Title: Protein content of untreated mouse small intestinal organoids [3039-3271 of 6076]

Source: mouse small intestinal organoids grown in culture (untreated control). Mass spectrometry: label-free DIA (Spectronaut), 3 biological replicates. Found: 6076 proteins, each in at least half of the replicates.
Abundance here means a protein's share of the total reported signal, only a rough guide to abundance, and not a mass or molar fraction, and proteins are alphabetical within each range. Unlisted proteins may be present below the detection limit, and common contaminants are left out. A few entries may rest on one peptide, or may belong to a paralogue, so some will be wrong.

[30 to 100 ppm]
Abcb10 (ATP-binding cassette sub-family B member 10, mitochondrial); Abcb11 (Bile salt export pump); Abcc3 (ATP-binding cassette sub-family C member 3); Abcd1 (ATP-binding cassette sub-family D member 1); Abhd16a (Phosphatidylserine lipase ABHD16A); Abhd6 (Monoacylglycerol lipase ABHD6); Acer3 (Alkaline ceramidase 3); Adi1 (Acireductone dioxygenase); Adissp (Adipose-secreted signaling protein); Ahsa2 (Activator of 90 kDa heat shock protein ATPase homolog 2); Aip (AH receptor-interacting protein); Akap1 (A-kinase anchor protein 1, mitochondrial); Amt (Aminomethyltransferase, mitochondrial); Anapc4 (Anaphase-promoting complex subunit 4); Ankle2 (Ankyrin repeat and LEM domain-containing protein 2); Ankzf1 (tRNA endonuclease ANKZF1); Aopep (Aminopeptidase O); Arf1 (ADP-ribosylation factor 1); Arhgap17 (Rho GTPase-activating protein 17); Arhgap18 (Rho GTPase-activating protein 18).
Arhgef7 (Rho guanine nucleotide exchange factor 7); Arrb1 (Beta-arrestin-1); Asf1b (Histone chaperone ASF1B); Atg3 (Ubiquitin-like-conjugating enzyme ATG3); Atg7 (Ubiquitin-like modifier-activating enzyme ATG7); Babam2 (BRISC and BRCA1-A complex member 2); Bag4 (BAG family molecular chaperone regulator 4); Bcl2l15 (Bcl-2-like protein 15); Bnip1 (Vesicle transport protein SEC20); Brd4 (Bromodomain-containing protein 4); Brd8 (Bromodomain-containing protein 8); Brox (BRO1 domain-containing protein BROX); Bsdc1 (BSD domain-containing protein 1); C1galt1 (Glycoprotein-N-acetylgalactosamine 3-beta-galactosyltransferase 1); Card10 (Caspase recruitment domain-containing protein 10); Carnmt1 (Carnosine N-methyltransferase); Cbfb (Core-binding factor subunit beta); Ccdc86 (Coiled-coil domain-containing protein 86); Cd2bp2 (CD2 antigen cytoplasmic tail-binding protein 2); Cdk5rap3 (CDK5 regulatory subunit-associated protein 3).
Cdkn2aip (CDKN2A-interacting protein); Cers4 (Ceramide synthase 4); Cert1 (Ceramide transfer protein); Cfl2 (Cofilin-2); Chchd4 (Mitochondrial intermembrane space import and assembly protein 40); Chmp4c (Charged multivesicular body protein 4c); Cldn2 (Claudin-2); Cnot3 (CCR4-NOT transcription complex subunit 3); Cnp (2',3'-cyclic-nucleotide 3'-phosphodiesterase); Coa7 (Cytochrome c oxidase assembly factor 7); Cops7a (COP9 signalosome complex subunit 7a); Crat (Carnitine O-acetyltransferase); Csad (Cysteine sulfinic acid decarboxylase); Cstf1 (Cleavage stimulation factor subunit 1); Cul5 (Cullin-5); Cwc22 (Pre-mRNA-splicing factor CWC22 homolog); Cyp3a25 (Cytochrome P450 3A25); Cystm1 (Cysteine-rich and transmembrane domain-containing protein 1); Czib (CXXC motif containing zinc binding protein); Dag1 (Dystroglycan 1).
Dcaf1 (DDB1- and CUL4-associated factor 1); Dcaf13 (DDB1- and CUL4-associated factor 13); Dcun1d1 (DCN1-like protein 1); Ddrgk1 (DDRGK domain-containing protein 1); Dgcr8 (Microprocessor complex subunit DGCR8); Diablo (Diablo IAP-binding mitochondrial protein); Dimt1 (Dimethyladenosine transferase); Dohh (Deoxyhypusine hydroxylase); Dsc2 (Desmocollin-2); Dync1li2 (Cytoplasmic dynein 1 light intermediate chain 2); Echdc2 (Enoyl-CoA hydratase domain-containing protein 2, mitochondrial); Eif2d (Eukaryotic translation initiation factor 2D); Elf1 (ETS-related transcription factor Elf-1); Elovl7 (Very long chain fatty acid elongase 7); Eml3 (Echinoderm microtubule-associated protein-like 3); Epb41l2 (Band 4.1-like protein 2); Exoc4 (Exocyst complex component 4); Fam20b (Glycosaminoglycan xylosylkinase); Fam241b (Protein FAM241B); Fmo4 (Dimethylaniline monooxygenase [N-oxide-forming] 4).
Fuca2 (Plasma alpha-L-fucosidase); Gaa (Lysosomal alpha-glucosidase); Gabpa (GA-binding protein alpha chain); Gba1 (Lysosomal acid glucosylceramidase); Get4 (Golgi to ER traffic protein 4 homolog); Ggact (Gamma-glutamylaminecyclotransferase); Gk (Glycerol kinase); Gnaq (Guanine nucleotide-binding protein G(q) subunit alpha); Gpaa1 (GPI-anchor transamidase component GPAA1); Gramd2b (GRAM domain-containing protein 2B); Gtf3c1 (General transcription factor 3C polypeptide 1); Gtf3c4 (General transcription factor 3C polypeptide 4); H2ac25/Hist1h2af/H2ac12/… (Histone H2A type 3); Hax1 (HCLS1-associated protein X-1); Hbs1l (HBS1-like protein); Hccs (Holocytochrome c-type synthase); Hdhd2 (Haloacid dehalogenase-like hydrolase domain-containing protein 2); Hexim1 (Protein HEXIM1); Hnf4g (Hepatocyte nuclear factor 4-gamma); Hpdl (4-hydroxyphenylpyruvate dioxygenase-like protein).
Hrg (Histidine-rich glycoprotein); Ints10 (Integrator complex subunit 10); IntS13 (Integrator complex subunit 13); Ipo8 (Importin-8); Irak4 (Interleukin-1 receptor-associated kinase 4); Irf2 (Interferon regulatory factor 2); Irf2bp1 (Interferon regulatory factor 2-binding protein 1); Irf3 (Interferon regulatory factor 3); Irgm1 (Immunity-related GTPase family M protein 1); Iscu (Iron-sulfur cluster assembly enzyme ISCU); Itpr3 (Inositol 1,4,5-trisphosphate-gated calcium channel ITPR3); Iyd (Iodotyrosine deiodinase 1); Kdsr (3-ketodihydrosphingosine reductase); Kif2c (Kinesin-like protein KIF2C); Klc4 (Kinesin light chain 4); Krtcap2 (Dolichyl-diphosphooligosaccharide--protein glycosyltransferase subunit KCP2); Lancl2 (LanC-like protein 2); Lasp1 (LIM and SH3 domain protein 1); Lgals3 (Galectin-3); Lims1 (LIM and senescent cell antigen-like-containing domain protein 1).
Lin7c (Protein lin-7 homolog C); Lipe (Hormone-sensitive lipase); Llph (Protein LLP homolog); Lsm14b (Protein LSM14 homolog B); Marchf5 (E3 ubiquitin-protein ligase MARCHF5); Mavs (Mitochondrial antiviral-signaling protein); Mdp1 (Magnesium-dependent phosphatase 1); Med1 (Mediator of RNA polymerase II transcription subunit 1); Mia2 (Melanoma inhibitory activity protein 2); Mien1 (Migration and invasion enhancer 1); Mrps18b (Small ribosomal subunit protein mS40); Msi2 (RNA-binding protein Musashi homolog 2); Naa10 (N-alpha-acetyltransferase 10); Nat8 (N-acetyltransferase 8); Ncaph (Condensin complex subunit 2); Nck2 (Cytoplasmic protein NCK2); Ndufs6 (NADH dehydrogenase [ubiquinone] iron-sulfur protein 6, mitochondrial); Nmt2 (Glycylpeptide N-tetradecanoyltransferase 2); Noc3l (Nucleolar complex protein 3 homolog); Nol7 (U3 small nucleolar RNA-associated protein NOL7).
Nop16 (Nucleolar protein 16); Nop9 (Nucleolar protein 9); Npc1l1 (NPC1-like intracellular cholesterol transporter 1); Nt5c3a (Cytosolic 5'-nucleotidase 3A); Nubp1 (Cytosolic Fe-S cluster assembly factor NUBP1); Nufip2 (FMR1-interacting protein NUFIP2); Ovca2 (Esterase OVCA2); Oxr1 (Oxidation resistance protein 1); Parva (Alpha-parvin); Pcm1 (Pericentriolar material 1 protein); Pigb (GPI alpha-1,2-mannosyltransferase 3); Pla2g4a (Cytosolic phospholipase A2); Plbd2 (Putative phospholipase B-like 2); Plekha7 (Pleckstrin homology domain-containing family A member 7); Pls3 (Plastin-3); Polr1d (DNA-directed RNA polymerases I and III subunit RPAC2); Ppp3cb (Serine/threonine-protein phosphatase 2B catalytic subunit beta isoform); Ppp3r1 (Calcineurin subunit B type 1); Ppp4r1 (Serine/threonine-protein phosphatase 4 regulatory subunit 1); Ppp6r1 (Serine/threonine-protein phosphatase 6 regulatory subunit 1).
Prom1 (Prominin-1); Ptgfrn (Prostaglandin F2 receptor negative regulator); Pts (6-pyruvoyl tetrahydrobiopterin synthase); Q9CRC3 (UPF0235 protein C15orf40 homolog); Qsox2 (Sulfhydryl oxidase 2); Rab21 (Ras-related protein Rab-21); Rab3gap1 (Rab3 GTPase-activating protein catalytic subunit); Rab5b (Ras-related protein Rab-5B); Rap1gap2 (Rap1 GTPase-activating protein 2); Rbbp5 (Retinoblastoma-binding protein 5); Rbm27 (RNA-binding protein 27); Rer1 (Protein RER1); Retreg3 (Reticulophagy regulator 3); Rhoa (Transforming protein RhoA); Rnaseh2a (Ribonuclease H2 subunit A); Rnf13 (E3 ubiquitin-protein ligase RNF13); Sbno1 (Protein strawberry notch homolog 1); Sdhaf2 (Succinate dehydrogenase assembly factor 2, mitochondrial); Sec62 (Translocation protein SEC62); Sema7a (Semaphorin-7A).
Serhl (Serine hydrolase-like protein); Sh3gl2 (Endophilin-A1); Sigirr (Single Ig IL-1-related receptor); Sirt2 (NAD-dependent protein deacetylase sirtuin-2); Slc35c1 (GDP-fucose transporter 1); Slc44a3 (Choline transporter-like protein 3); Slc4a4 (Electrogenic sodium bicarbonate cotransporter 1); Slk (STE20-like serine/threonine-protein kinase); Smap2 (Stromal membrane-associated protein 2); Smarcc2 (SWI/SNF complex subunit SMARCC2); Smarcd2 (SWI/SNF-related matrix-associated actin-dependent regulator of chromatin subfamily D member 2); Smn1 (Survival motor neuron protein); Smpdl3b (Acid sphingomyelinase-like phosphodiesterase 3b); Sntb2 (Beta-2-syntrophin); Snx12 (Sorting nexin-12); Srek1 (Splicing regulatory glutamine/lysine-rich protein 1); Stk38 (Serine/threonine-protein kinase 38); Stx17 (Syntaxin-17); Stx5 (Syntaxin-5); Suds3 (Sin3 histone deacetylase corepressor complex component SDS3).
Sumf2 (Inactive C-alpha-formylglycine-generating enzyme 2); Supt4h1a/Supt4h1b (Transcription elongation factor SPT4-A); Supt6h (Transcription elongation factor SPT6); Surf6 (Surfeit locus protein 6); Taok1 (Serine/threonine-protein kinase TAO1); Tapbp (Tapasin); Tbcb (Tubulin-folding cofactor B); Tbcd (Tubulin-specific chaperone D); Tcf12 (Transcription factor 12); Thap11 (THAP domain-containing protein 11); Thoc6 (THO complex subunit 6 homolog); Tle5 (TLE family member 5); Tlk1 (Serine/threonine-protein kinase tousled-like 1); Tmem236 (Transmembrane protein 236); Tmprss4 (Transmembrane protease serine 4); Tmtc3 (Protein O-mannosyl-transferase TMTC3); Trabd (TraB domain-containing protein); Trappc9 (Trafficking protein particle complex subunit 9); Tsc22d1 (TSC22 domain family protein 1); Ube2g2 (Ubiquitin-conjugating enzyme E2 G2).
Ube2r2 (Ubiquitin-conjugating enzyme E2 R2); Uqcc4 (Ubiquinol-cytochrome c reductase complex assembly factor 4); Urm1 (Ubiquitin-related modifier 1); Uxt (Protein UXT); Vps39 (Vam6/Vps39-like protein); Wdr4 (tRNA (guanine-N(7)-)-methyltransferase non-catalytic subunit WDR4); Wdr74 (WD repeat-containing protein 74); Wiz (Protein Wiz); Yap1 (Transcriptional coactivator YAP1); Ythdf1 (YTH domain-containing family protein 1); Yy1 (Transcriptional repressor protein YY1); Zc3hav1 (Zinc finger CCCH-type antiviral protein 1); Zfr (Zinc finger RNA-binding protein).